Title: Uncharacterized protein (CHLRE_13g566300v5), Chlamydomonas reinhardtii

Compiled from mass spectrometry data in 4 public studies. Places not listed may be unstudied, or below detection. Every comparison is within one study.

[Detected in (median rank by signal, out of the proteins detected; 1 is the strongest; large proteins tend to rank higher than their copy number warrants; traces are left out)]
cultured cells	no. 3100 of 7400 (2 studies, 2200 to 4000)

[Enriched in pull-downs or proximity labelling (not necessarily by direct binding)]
HA-tagged uL5 pull-down (chloramphenicol) vs untagged control pull-down — anti-HA pull-downs from Chlamydomonas reinhardtii cells — 15x (n=3)
HA-tagged uS3 pull-down (chloramphenicol) vs wild-type untagged control pull-down — anti-HA pull-downs from Chlamydomonas reinhardtii cells — quantified only in uS3 chloramphenicol (n=3)
uL5c-HA pull-down vs untagged control, both at 25 °C — anti-HA pull-downs of plastid ribosomes (uL5c-HA) from Chlamydomonas reinhardtii CC-1690 cells vs anti-HA pull-downs from Chlamydomonas reinhardtii CC-1690 cells without HA-tagged protein — quantified only in L5-HA 25C (n=3)
uL5c-HA pull-down vs untagged control, both after 180 min at 40 °C — anti-HA pull-downs of plastid ribosomes (uL5c-HA) from Chlamydomonas reinhardtii CC-1690 cells vs anti-HA pull-downs from Chlamydomonas reinhardtii CC-1690 cells without HA-tagged protein — quantified only in L5-HA 180 min heat (n=3)